Title: 8(9)-EpETrE

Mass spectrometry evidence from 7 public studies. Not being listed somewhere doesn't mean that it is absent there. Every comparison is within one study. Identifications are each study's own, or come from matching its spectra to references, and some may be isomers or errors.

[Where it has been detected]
* corpus luteum (Bos taurus): 1 study
* umbilical cord blood plasma (Homo sapiens): 1 study
* blood plasma (Homo sapiens): 1 study
* bronchoalveolar lavage fluid (Macaca mulatta): 1 study
* left lung (Macaca mulatta): 1 study
* right lung (Macaca mulatta): 1 study
* trachea (Macaca mulatta): 1 study
* adipose tissue (Mus musculus): 1 study
* blood plasma (Mus musculus): 1 study
* pulmonary artery (Ovis aries): 1 study

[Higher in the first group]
* blood plasma of male C57BL/6N mice fed for 24 weeks; coconut oil high-fat diet vs chow diet: 4.9× (n=4)